CNN3 (Calponin) in Equus caballus

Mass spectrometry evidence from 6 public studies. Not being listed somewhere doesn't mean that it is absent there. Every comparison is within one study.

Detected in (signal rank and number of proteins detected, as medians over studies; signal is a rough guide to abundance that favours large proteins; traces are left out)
common digital extensor tendon [no. 440 of 3800 (1 study)]
superficial digital flexor tendon [no. 520 of 4600 (1 study)]
deep digital flexor tendon [no. 500 of 3900 (1 study)]
endometrium [no. 500 of 2000 (1 study)]
articular cartilage [no. 1000 of 3000 (1 study)]
right ventricle [no. 1400 of 4600 (1 study)]
right atrium [no. 1300 of 3900 (2 studies)]
left atrium [no. 1300 of 3100 (3 studies, 1000 to 1400)]
left ventricle [no. 1600 of 3600 (2 studies, 1500 to 1600)]